**Proteins of small extracellular vesicles released by normoxic human MDA-MB-231 breast cancer cells (1 to 250 of 1755)**

Small extracellular vesicles (including exosomes) are membrane particles under about 200 nm that cells release and that carry proteins to other cells. They were collected from the medium of triple-negative MDA-MB-231 cells grown at normal culture oxygen in reduced-serum medium for 48 h. They were then isolated by differential centrifugation, with the small-vesicle fraction pelleted at 150,000 × g.

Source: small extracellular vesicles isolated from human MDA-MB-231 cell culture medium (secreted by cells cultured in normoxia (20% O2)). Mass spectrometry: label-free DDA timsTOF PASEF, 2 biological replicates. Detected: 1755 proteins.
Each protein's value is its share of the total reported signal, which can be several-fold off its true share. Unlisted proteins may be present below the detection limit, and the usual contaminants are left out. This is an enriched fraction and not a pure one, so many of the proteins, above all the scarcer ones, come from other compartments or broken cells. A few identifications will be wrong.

• Galectin-3-binding protein (LGALS3BP)	14%, annotated in: secreted and extracellular space
• EGF-like repeat and discoidin I-like domain-containing protein 3 (EDIL3)	6.6%, annotated in: secreted
• Actin, cytoplasmic 1 (ACTB)	3.9%, annotated in: cytoplasm and cytoskeleton
• Annexin A2 (ANXA2/ANXA2P2)	2.5%, annotated in: secreted and extracellular space
• Lactadherin (MFGE8)	2%, annotated in: membrane and secreted
• Heat shock cognate 71 kDa protein (HSPA8)	1.9%, annotated in: cytoplasm and melanosome
• Integrin beta-1 (ITGB1)	1.8%, annotated in: cell membrane and cell projection
• Ubiquitin-ribosomal protein eS31 fusion protein (RPS27A/UBA52/UBB/…)	1.7%, annotated in: cytoplasm and nucleus
• Histone H3.2 (H3C15/H3-3A/H3C1/…)	1.4%, annotated in: nucleus and chromosome
• Syntenin-1 (SDCBP)	1.4%, annotated in: cell junction and focal adhesion
• Sodium/potassium-transporting ATPase subunit alpha-1 (ATP1A1)	1.4%, annotated in: cell membrane and basolateral cell membrane
• Integrin alpha-3 (ITGA3)	1.4%, annotated in: cell membrane and cell projection
• Programmed cell death 6-interacting protein (PDCD6IP)	1.3%, annotated in: cytoplasm and cytosol
• Heat shock protein HSP 90-beta (HSP90AB1)	1.1%, annotated in: cytoplasm and melanosome
• Histone H4 (H4C1)	1.1%, annotated in: nucleus and chromosome
• Histone H2A type 2-C (H2AC20)	0.98%, annotated in: nucleus and chromosome
• Elongation factor 1-alpha 1 (EEF1A1/EEF1A1P5)	0.97%, annotated in: cytoplasm and nucleus
• Moesin (MSN)	0.9%, annotated in: cell membrane and cytoplasm
• Annexin A6 (ANXA6)	0.87%, annotated in: cytoplasm and melanosome
• Clathrin heavy chain 1 (CLTC)	0.87%, annotated in: cytoplasmic vesicle membrane and membrane
• Annexin A1 (ANXA1)	0.71%, annotated in: nucleus and cytoplasm
• Fatty acid synthase (FASN)	0.65%, annotated in: cytoplasm and melanosome
• Immunoglobulin superfamily member 8 (IGSF8)	0.64%, annotated in: cell membrane
• Amino acid transporter heavy chain SLC3A2 (SLC3A2)	0.62%, annotated in: apical cell membrane and cell membrane
• Integrin alpha-2 (ITGA2)	0.53%, annotated in: membrane
• CD59 glycoprotein (CD59)	0.52%, annotated in: cell membrane and secreted
• Annexin A5 (ANXA5)	0.51%
• Pyruvate kinase PKM (PKM)	0.49%, annotated in: cytoplasm and nucleus
• Histone H1.4 (H1-4/H1-3)	0.48%, annotated in: nucleus and chromosome
• Endoplasmic reticulum chaperone BiP (HSPA5)	0.46%, annotated in: endoplasmic reticulum and melanosome
• 5'-nucleotidase (NT5E)	0.44%, annotated in: cell membrane
• Ephrin type-A receptor 2 (EPHA2)	0.43%, annotated in: cell membrane and cell projection
• Alpha-enolase (ENO1)	0.43%, annotated in: cytoplasm and cell membrane
• Integrin alpha-6 (ITGA6)	0.42%, annotated in: cell membrane
• Myoferlin (MYOF)	0.41%, annotated in: cell membrane and nucleus
• Disintegrin and metalloproteinase domain-containing protein 10 (ADAM10)	0.39%, annotated in: cell membrane and Golgi
• Multifunctional protein CAD (CAD)	0.39%, annotated in: cytoplasm and nucleus
• Small ribosomal subunit protein uS17 (RPS11)	0.37%, annotated in: cytoplasm and nucleus
• CD9 antigen (CD9)	0.37%, annotated in: cell membrane and membrane
• Tubulin alpha-1C chain (TUBA1C)	0.37%, annotated in: cytoplasm and cytoskeleton
• Vimentin (VIM)	0.36%, annotated in: cytoplasm and cytoskeleton
• Large ribosomal subunit protein uL3 (RPL3)	0.35%, annotated in: nucleus and nucleolus
• CD44 antigen (CD44)	0.34%, annotated in: cell membrane and cell projection
• CD151 antigen (CD151)	0.33%, annotated in: cell membrane
• Large ribosomal subunit protein eL6 (RPL6)	0.33%, annotated in: cytoplasm and cytosol
• Small ribosomal subunit protein eS8 (RPS8)	0.32%, annotated in: cytoplasm and membrane
• Large ribosomal subunit protein eL15 (RPL15)	0.32%, annotated in: cytoplasm
• Cell surface glycoprotein MUC18 (MCAM)	0.31%, annotated in: membrane
• Large ribosomal subunit protein uL30 (RPL7)	0.31%, annotated in: cytoplasm
• Tenascin (TNC)	0.3%, annotated in: secreted and extracellular space
• Transferrin receptor protein 1 (TFRC)	0.3%, annotated in: cell membrane and melanosome
• Calreticulin (CALR)	0.29%, annotated in: endoplasmic reticulum and cytoplasm
• Large ribosomal subunit protein eL20 (RPL18A)	0.28%, annotated in: cytoplasm
• Arrestin domain-containing protein 1 (ARRDC1)	0.28%, annotated in: cell membrane
• Large ribosomal subunit protein eL18 (RPL18)	0.28%, annotated in: cytoplasm and cytosol
• Neutral amino acid transporter B(0) (SLC1A5)	0.27%, annotated in: cell membrane and melanosome
• Guanine nucleotide-binding protein G(I)/G(S)/G(T) subunit beta-1 (GNB1)	0.27%
• Large ribosomal subunit protein eL13 (RPL13)	0.27%, annotated in: cytoplasm
• Equilibrative nucleoside transporter 1 (SLC29A1)	0.26%, annotated in: basolateral cell membrane and apical cell membrane
• Equilibrative nucleobase transporter 1 (SLC43A3)	0.26%, annotated in: basolateral cell membrane
• Peptidyl-prolyl cis-trans isomerase A (PPIA)	0.26%, annotated in: cytoplasm and secreted
• Heat shock protein HSP 90-alpha (HSP90AA1)	0.25%, annotated in: nucleus and cytoplasm
• Tetraspanin-6 (TSPAN6)	0.25%, annotated in: membrane
• Large ribosomal subunit protein uL18 (RPL5)	0.25%, annotated in: cytoplasm and nucleus
• Brain acid soluble protein 1 (BASP1)	0.25%, annotated in: cell membrane and cell projection
• Large neutral amino acids transporter small subunit 1 (SLC7A5)	0.24%, annotated in: apical cell membrane and cell membrane
• Cofilin-1 (CFL1)	0.24%, annotated in: nucleus and cytoplasm
• Ezrin (EZR)	0.23%, annotated in: apical cell membrane and cell projection
• Ferritin heavy chain (FTH1)	0.23%, annotated in: cytoplasm and lysosome
• Heat shock 70 kDa protein 6 (HSPA6)	0.23%
• Epidermal growth factor receptor (EGFR)	0.23%, annotated in: cell membrane and endoplasmic reticulum
• Cytoplasmic dynein 1 heavy chain 1 (DYNC1H1)	0.23%, annotated in: cytoplasm and cytoskeleton
• CCN family member 1 (CCN1)	0.22%, annotated in: secreted
• Tetraspanin-14 (TSPAN14)	0.22%, annotated in: cell membrane
• Transforming protein RhoA (RHOA)	0.21%, annotated in: cell membrane and cytoplasm
• Filamin-A (FLNA)	0.21%, annotated in: cytoplasm and cell cortex
• Glyceraldehyde-3-phosphate dehydrogenase (GAPDH)	0.21%, annotated in: cytoplasm and cytosol
• Small ribosomal subunit protein uS12 (RPS23)	0.21%, annotated in: cytoplasm and cytosol
• Small ribosomal subunit protein eS4, X isoform (RPS4X)	0.21%, annotated in: cytoplasm and nucleus
• Large ribosomal subunit protein uL2 (RPL8)	0.2%, annotated in: cytoplasm
• 14-3-3 protein zeta/delta (YWHAZ)	0.2%, annotated in: cytoplasm and melanosome
• Small ribosomal subunit protein eS6 (RPS6)	0.2%, annotated in: cytoplasm and nucleus
• Large ribosomal subunit protein eL29 (RPL29)	0.2%, annotated in: cytoplasm
• Transitional endoplasmic reticulum ATPase (VCP)	0.2%, annotated in: cytoplasm and cytosol
• Large ribosomal subunit protein eL28 (RPL28)	0.2%, annotated in: cytoplasm
• Large ribosomal subunit protein eL33 (RPL35A)	0.2%, annotated in: cytoplasm
• Large ribosomal subunit protein eL8 (RPL7A)	0.19%, annotated in: cytoplasm
• X-ray repair cross-complementing protein 6 (XRCC6)	0.19%, annotated in: nucleus and chromosome
• Small ribosomal subunit protein uS4 (RPS9)	0.19%, annotated in: cytoplasm and nucleus
• Guanine nucleotide-binding protein G(s) subunit alpha isoforms short (GNAS)	0.19%, annotated in: cell membrane
• 14-3-3 protein epsilon (YWHAE)	0.19%, annotated in: nucleus and cytoplasm
• Tubulin beta-4B chain (TUBB4B)	0.19%, annotated in: cytoplasm and cytoskeleton
• Small ribosomal subunit protein uS9 (RPS16)	0.19%, annotated in: cytoplasm and nucleus
• L-lactate dehydrogenase A chain (LDHA)	0.18%, annotated in: cytoplasm
• L-lactate dehydrogenase B chain (LDHB)	0.18%, annotated in: cytoplasm and mitochondrion
• Proteasome subunit alpha type-6 (PSMA6)	0.18%, annotated in: cytoplasm and nucleus
• Proteasome subunit beta type-5 (PSMB5)	0.18%, annotated in: cytoplasm and nucleus
• Nucleolin (NCL)	0.17%, annotated in: nucleus and nucleolus
• Large ribosomal subunit protein eL31 (RPL31)	0.17%, annotated in: cytoplasm
• Small ribosomal subunit protein RACK1 (RACK1)	0.17%, annotated in: cell membrane and cytoplasm
• Filamin-B (FLNB)	0.17%, annotated in: cytoplasm and cell cortex
• Ras-related protein Rab-7a (RAB7A)	0.16%, annotated in: cytoplasmic vesicle and phagosome membrane
• Tubulin beta chain (TUBB)	0.16%, annotated in: cytoplasm and cytoskeleton
• Basement membrane-specific heparan sulfate proteoglycan core protein (HSPG2)	0.16%, annotated in: secreted and extracellular space
• Alpha-actinin-4 (ACTN4)	0.16%, annotated in: nucleus and cytoplasm
• Fibronectin (FN1)	0.16%, annotated in: secreted and extracellular space
• Small ribosomal subunit protein uS3 (RPS3)	0.16%, annotated in: cytoplasm and nucleus
• Fructose-bisphosphate aldolase A (ALDOA)	0.16%, annotated in: cytoplasm and myofibril
• Guanine nucleotide-binding protein G(I)/G(S)/G(T) subunit beta-2 (GNB2)	0.16%, annotated in: cytoplasm and perinuclear region
• Myosin-9 (MYH9)	0.15%, annotated in: cytoplasm and cytoskeleton
• Urokinase plasminogen activator surface receptor (PLAUR)	0.15%, annotated in: cell membrane and cell projection
• Sodium/potassium-transporting ATPase subunit beta-3 (ATP1B3)	0.15%, annotated in: apical cell membrane and basolateral cell membrane
• Large ribosomal subunit protein uL4 (RPL4)	0.15%, annotated in: cytoplasm
• T-complex protein 1 subunit alpha (TCP1)	0.15%, annotated in: cytoplasm and cytosol
• High mobility group protein HMG-I/HMG-Y (HMGA1)	0.15%, annotated in: nucleus and chromosome
• Large ribosomal subunit protein eL14 (RPL14)	0.15%, annotated in: cytoplasm
• Triosephosphate isomerase (TPI1)	0.15%, annotated in: cytoplasm
• Sodium/potassium-transporting ATPase subunit beta-1 (ATP1B1)	0.14%, annotated in: cell membrane and apical cell membrane
• Ras-related C3 botulinum toxin substrate 2 (RAC2)	0.14%, annotated in: cytoplasm
• Proteasome subunit beta type-6 (PSMB6)	0.13%, annotated in: cytoplasm and nucleus
• Protein disulfide-isomerase (P4HB)	0.13%, annotated in: endoplasmic reticulum and melanosome
• Phosphoglycerate kinase 1 (PGK1)	0.13%, annotated in: cytoplasm and cytosol
• Agrin (AGRN)	0.13%, annotated in: secreted and extracellular space
• Tumor susceptibility gene 101 protein (TSG101)	0.13%, annotated in: cytoplasm and early endosome membrane
• Large ribosomal subunit protein eL21 (RPL21)	0.13%, annotated in: cytoplasm and cytosol
• Small ribosomal subunit protein uS5 (RPS2)	0.13%, annotated in: cytoplasm and nucleus
• Filamin-C (FLNC)	0.13%, annotated in: cytoplasm and membrane
• Lysosome-associated membrane glycoprotein 1 (LAMP1)	0.13%, annotated in: lysosome and endosome membrane
• Heterogeneous nuclear ribonucleoprotein U (HNRNPU)	0.13%, annotated in: nucleus and chromosome
• Large ribosomal subunit protein uL24 (RPL26)	0.13%, annotated in: cytoplasm
• Proteasome subunit alpha type-3 (PSMA3)	0.13%, annotated in: cytoplasm and nucleus
• Protein disulfide-isomerase A3 (PDIA3)	0.12%, annotated in: endoplasmic reticulum and melanosome
• Clathrin light chain A (CLTA)	0.12%, annotated in: cytoplasmic vesicle membrane and membrane
• Profilin-1 (PFN1)	0.12%, annotated in: cytoplasm and cytoskeleton
• HLA class I histocompatibility antigen, A alpha chain (HLA-A)	0.12%, annotated in: cell membrane and endoplasmic reticulum
• Ras-related protein Rab-35 (RAB35)	0.12%, annotated in: cell membrane and membrane
• GTP-binding nuclear protein Ran (RAN)	0.12%, annotated in: nucleus and cytoplasm
• CD81 antigen (CD81)	0.12%, annotated in: cell membrane and basolateral cell membrane
• Ras-related protein Rap-1b (RAP1B/RAP1BL)	0.12%, annotated in: cell membrane and cytoplasm
• Solute carrier family 2, facilitated glucose transporter member 1 (SLC2A1)	0.12%, annotated in: cell membrane and melanosome
• Elongation factor 1-gamma (EEF1G)	0.12%
• Endoplasmin (HSP90B1)	0.12%, annotated in: endoplasmic reticulum and sarcoplasmic reticulum lumen
• Ras-related protein Rab-11B (RAB11B/RAB11A)	0.11%, annotated in: recycling endosome membrane and cytoplasmic vesicle
• Phospholipid scramblase 3 (PLSCR3)	0.11%, annotated in: mitochondrion and nucleus
• Basigin (BSG)	0.11%, annotated in: melanosome and cell membrane
• Complement decay-accelerating factor (CD55)	0.11%, annotated in: cell membrane and secreted
• Guanine nucleotide-binding protein G(i) subunit alpha-2 (GNAI2)	0.11%, annotated in: cytoplasm and cytoskeleton
• X-ray repair cross-complementing protein 5 (XRCC5)	0.11%, annotated in: nucleus and nucleolus
• Large ribosomal subunit protein uL5 (RPL11)	0.11%, annotated in: nucleus and nucleolus
• Histone H1.2 (H1-2)	0.11%, annotated in: nucleus and chromosome
• Plasma membrane calcium-transporting ATPase 1 (ATP2B1)	0.11%, annotated in: cell membrane and basolateral cell membrane
• Pentraxin-related protein PTX3 (PTX3)	0.11%, annotated in: secreted
• Ankyrin repeat domain-containing protein 30B (ANKRD30B)	0.11%
• Large ribosomal subunit protein uL16 (RPL10)	0.1%, annotated in: cytoplasm
• 10 kDa heat shock protein, mitochondrial (HSPE1)	0.1%, annotated in: mitochondrion
• Tripeptidyl-peptidase 2 (TPP2)	0.1%, annotated in: cytoplasm and nucleus
• Large ribosomal subunit protein eL19 (RPL19)	0.1%, annotated in: cytoplasm
• Single-stranded DNA-binding protein, mitochondrial (SSBP1)	0.1%, annotated in: mitochondrion
• Large ribosomal subunit protein uL22 (RPL17)	0.099%, annotated in: cytoplasm
• Protein S100-A6 (S100A6)	0.099%, annotated in: nucleus and cytoplasm
• 60 kDa heat shock protein, mitochondrial (HSPD1)	0.098%, annotated in: mitochondrion
• Proteolipid protein 2 (PLP2)	0.098%, annotated in: membrane
• 2',3'-cyclic-nucleotide 3'-phosphodiesterase (CNP)	0.098%, annotated in: membrane and melanosome
• Guanine nucleotide-binding protein G(I)/G(S)/G(O) subunit gamma-12 (GNG12)	0.096%, annotated in: cell membrane
• Adenosylhomocysteinase (AHCY)	0.096%, annotated in: cytoplasm and melanosome
• Protein tweety homolog 3 (TTYH3)	0.096%, annotated in: cell membrane
• Peroxiredoxin-1 (PRDX1)	0.095%, annotated in: cytoplasm and melanosome
• Ferritin light chain (FTL)	0.094%, annotated in: cytoplasmic vesicle and autophagosome
• Large ribosomal subunit protein eL34 (RPL34)	0.093%, annotated in: cytoplasm and cytosol
• Small ribosomal subunit protein eS1 (RPS3A)	0.092%, annotated in: cytoplasm and nucleus
• Long-chain-fatty-acid--CoA ligase 4 (ACSL4)	0.091%, annotated in: mitochondrion and peroxisome
• Elongation factor 2 (EEF2)	0.091%, annotated in: cytoplasm and nucleus
• Proteasome subunit alpha type-1 (PSMA1)	0.089%, annotated in: cytoplasm and nucleus
• Ras-related protein Rab-1A (RAB1A)	0.089%, annotated in: Golgi and endoplasmic reticulum
• Small ribosomal subunit protein uS13 (RPS18)	0.089%, annotated in: cytoplasm
• Plectin (PLEC)	0.089%, annotated in: cytoplasm and cytoskeleton
• Kinesin-like protein KIF23 (KIF23)	0.089%, annotated in: nucleus and cytoplasm
• Proteasome subunit alpha type-2 (PSMA2)	0.087%, annotated in: cytoplasm and nucleus
• Chloride intracellular channel protein 1 (CLIC1)	0.086%, annotated in: nucleus and cytoplasm
• Secretory carrier-associated membrane protein 3 (SCAMP3)	0.085%, annotated in: membrane
• AP-1 complex subunit gamma-1 (AP1G1)	0.084%, seen in 1 of 2, annotated in: Golgi and cytoplasmic vesicle
• Beta-2-microglobulin (B2M)	0.084%, annotated in: secreted and cell surface
• Small ribosomal subunit protein uS2 (RPSA)	0.083%, annotated in: cell membrane and cytoplasm
• CUB domain-containing protein 1 (CDCP1)	0.083%, annotated in: cell membrane and secreted
• DnaJ homolog subfamily A member 1 (DNAJA1)	0.083%, annotated in: membrane and cytoplasm
• Nucleoside diphosphate kinase B (NME2/NME2P1)	0.083%, annotated in: cytoplasm and cell projection
• Proteasome subunit alpha type-7 (PSMA7)	0.082%, annotated in: cytoplasm and nucleus
• Small ribosomal subunit protein uS10 (RPS20)	0.082%, annotated in: cytoplasm
• Proteasome subunit alpha type-5 (PSMA5)	0.082%, annotated in: cytoplasm and nucleus
• Inosine-5'-monophosphate dehydrogenase 2 (IMPDH2)	0.081%, annotated in: cytoplasm and nucleus
• Peroxidasin homolog (PXDN)	0.079%, annotated in: secreted and extracellular space
• Proteasome subunit beta type-4 (PSMB4)	0.078%, annotated in: cytoplasm and nucleus
• 14-3-3 protein sigma (SFN)	0.077%, annotated in: cytoplasm and nucleus
• Large ribosomal subunit protein eL27 (RPL27)	0.077%, annotated in: cytoplasm and cytosol
• Serine protease 23 (PRSS23)	0.077%, annotated in: secreted
• POTE ankyrin domain family member J (POTEJ)	0.075%
• Charged multivesicular body protein 4b (CHMP4B)	0.075%, annotated in: cytoplasm and cytosol
• Integrin alpha-V (ITGAV)	0.075%, annotated in: cell membrane and cell junction
• T-complex protein 1 subunit theta (CCT8)	0.074%, annotated in: cytoplasm and cytoskeleton
• Glucosidase 2 subunit beta (PRKCSH)	0.074%, annotated in: endoplasmic reticulum
• Large ribosomal subunit protein eL24 (RPL24)	0.074%, annotated in: cytoplasm
• Ras-related protein Rab-6A (RAB6A/RAB6B)	0.074%, annotated in: Golgi and cytoplasmic vesicle
• 14-3-3 protein gamma (YWHAG)	0.073%, annotated in: cytoplasm and cytosol
• Protein eva-1 homolog A (EVA1A)	0.072%, annotated in: endoplasmic reticulum and lysosome
• Stress-70 protein, mitochondrial (HSPA9)	0.071%, annotated in: mitochondrion and nucleus
• Large ribosomal subunit protein uL11 (RPL12)	0.071%, annotated in: cytoplasm
• Myelin protein zero-like protein 1 (MPZL1)	0.07%, annotated in: membrane
• T-complex protein 1 subunit gamma (CCT3)	0.07%, annotated in: cytoplasm
• Heat shock protein 105 kDa (HSPH1)	0.069%, annotated in: cytoplasm
• Heat shock 70 kDa protein 1B (HSPA1B/HSPA1A)	0.069%, annotated in: cytoplasm and cytoskeleton
• C-1-tetrahydrofolate synthase, cytoplasmic (MTHFD1)	0.068%, annotated in: cytoplasm
• GTPase NRas (NRAS)	0.068%, annotated in: cell membrane and Golgi
• Annexin A11 (ANXA11)	0.068%, annotated in: cytoplasm and melanosome
• Complement factor I (CFI)	0.068%, annotated in: secreted and extracellular space
• Large ribosomal subunit protein eL30 (RPL30)	0.067%, annotated in: cytoplasm
• Protein S100-A10 (S100A10)	0.067%, seen in 1 of 2
• Poly [ADP-ribose] polymerase 1 (PARP1)	0.067%, annotated in: chromosome and nucleus
• Proteasome subunit alpha type-4 (PSMA4)	0.067%, annotated in: cytoplasm and nucleus
• Cell division control protein 42 homolog (CDC42)	0.067%, annotated in: cell membrane and cytoplasm
• Midkine (MDK)	0.066%, annotated in: secreted
• Large ribosomal subunit protein eL42 (RPL36A)	0.066%, annotated in: cytoplasm
• Large ribosomal subunit protein eL22 (RPL22)	0.065%, annotated in: cytoplasm
• Neuroblast differentiation-associated protein AHNAK (AHNAK)	0.065%, annotated in: nucleus
• Large ribosomal subunit protein uL1 (RPL10A)	0.065%, annotated in: cytoplasm
• Syndecan-4 (SDC4)	0.065%, annotated in: membrane and secreted
• Rac GTPase-activating protein 1 (RACGAP1)	0.065%, annotated in: nucleus and cytoplasm
• Large ribosomal subunit protein eL32 (RPL32)	0.064%, annotated in: cytoplasm
• Integrin alpha-5 (ITGA5)	0.064%, annotated in: cell membrane and cell junction
• Tetraspanin-4 (TSPAN4)	0.064%, annotated in: cell membrane
• 14-3-3 protein beta/alpha (YWHAB)	0.063%, annotated in: cytoplasm and melanosome
• Unconventional myosin-Ic (MYO1C)	0.063%, annotated in: cytoplasm and nucleus
• Rab GDP dissociation inhibitor beta (GDI2)	0.062%, annotated in: cytoplasm and membrane
• Nucleophosmin (NPM1)	0.061%, annotated in: nucleus and nucleolus
• Disco-interacting protein 2 homolog B (DIP2B)	0.06%, annotated in: cell projection and dendrite
• Pituitary tumor-transforming gene 1 protein-interacting protein (PTTG1IP)	0.06%, annotated in: membrane and cytoplasm
• Laminin subunit alpha-5 (LAMA5)	0.06%, annotated in: secreted and extracellular space
• Retinoic acid-induced protein 3 (GPRC5A)	0.06%, annotated in: cell membrane and cytoplasmic vesicle membrane
• Small ribosomal subunit protein uS11 (RPS14)	0.06%, annotated in: cytoplasm and nucleus
• Guanine nucleotide-binding protein G(i) subunit alpha-3 (GNAI3)	0.059%, annotated in: cytoplasm and cell membrane
• Small ribosomal subunit protein uS15 (RPS13)	0.059%, annotated in: cytoplasm and nucleus
• ATP-dependent 6-phosphofructokinase, platelet type (PFKP)	0.059%, annotated in: cytoplasm
• Ras-related C3 botulinum toxin substrate 1 (RAC1)	0.059%, annotated in: cell membrane and melanosome
• Bifunctional purine biosynthesis protein ATIC (ATIC)	0.059%, annotated in: cytoplasm and cytosol
• Monocarboxylate transporter 4 (SLC16A3)	0.057%, annotated in: cell membrane and basolateral cell membrane
• Protein disulfide-isomerase A4 (PDIA4)	0.057%, annotated in: endoplasmic reticulum and melanosome
• Phosphoglycerate mutase 1 (PGAM1)	0.056%
• Tropomyosin alpha-4 chain (TPM4)	0.056%, annotated in: cytoplasm and cytoskeleton
• ATP-citrate synthase (ACLY)	0.056%, annotated in: cytoplasm and cytosol
• Eukaryotic translation initiation factor 3 subunit I (EIF3I)	0.055%, annotated in: cytoplasm
• Centrosomal protein of 55 kDa (CEP55)	0.055%, annotated in: cytoplasm and cytoskeleton

Galectin-3-binding protein leads the list, followed by EDIL3; EDIL3 and lactadherin (MFGE8), also prominent, are two secreted proteins that coat vesicle membranes. Typical small-vesicle markers are also prominent: syntenin-1, ALIX (PDCD6IP), the tetraspanins CD9 and CD151, ADAM10, and several integrins. Histones and ribosomal proteins are also present, as often happens when vesicles are pelleted by ultracentrifugation.